nol-58 Nop domain-containing protein, Caenorhabditis elegans [O45012]

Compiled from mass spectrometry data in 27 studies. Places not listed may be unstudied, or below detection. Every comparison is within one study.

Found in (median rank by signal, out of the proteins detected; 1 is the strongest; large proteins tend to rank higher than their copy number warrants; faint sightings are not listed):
- gonad  no. 49 of 2500 (1 study)
- whole worm  no. 71 of 1400 (1 study)
- whole animal  no. 200 of 4700 (4 studies, 140 to 260)
- whole organism  no. 220 of 4000 (6 studies, 98 to 430)
- L4 larva  no. 190 of 1700 (1 study)
- young adult  no. 160 of 1100 (3 studies, 63 to 200)
- adult worm  no. 270 of 2100 (1 study)
- intestine  no. 300 of 2100 (1 study)
- whole body  no. 350 of 1200 (5 studies, 170 to 820)
- embryo  no. 840 of 1900 (1 study)

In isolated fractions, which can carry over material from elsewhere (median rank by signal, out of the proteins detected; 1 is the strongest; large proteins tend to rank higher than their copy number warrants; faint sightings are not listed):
- whole animal, insoluble fraction  no. 160 of 3900 (1 study)
- whole animal, polysomes  no. 140 of 2900 (1 study)
- whole-animal lysate, insoluble fraction  no. 200 of 2700 (1 study)
- larva, soluble fraction  no. 170 of 790 (1 study)
- whole-animal lysate, soluble fraction  no. 580 of 4000 (1 study)

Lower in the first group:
- added Sip1 vs no added chaperone — soluble fraction of lysate from non-synchronized hsp-17 deletion Caenorhabditis elegans heated at 37 °C — 1.5-fold (n=4)
- added Sip1 vs no added chaperone — insoluble fraction of lysate from non-synchronized hsp-17 deletion Caenorhabditis elegans heated at 37 °C — 1.6-fold (n=4)

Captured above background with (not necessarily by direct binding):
- gld-1 mRNA pulldown vs no-target control — RNA pull-downs of endogenous transcripts from UV-crosslinked young adult Caenorhabditis elegans N2 lysates — 2.4-fold (n=2)
- GCN-1 pull-down vs N2 control — GFP-Trap pull-downs from Caenorhabditis elegans — 4.8-fold (n=3)

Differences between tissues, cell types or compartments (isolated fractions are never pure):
- gonad vs intestine, single-worm tissue — Caenorhabditis elegans — 5.8-fold higher (n=6)
- gonad vs intestine, tissue pooled from five worms — Caenorhabditis elegans — 3-fold higher (n=4)
- gonad vs intestine — Caenorhabditis elegans — 4-fold higher (n=3)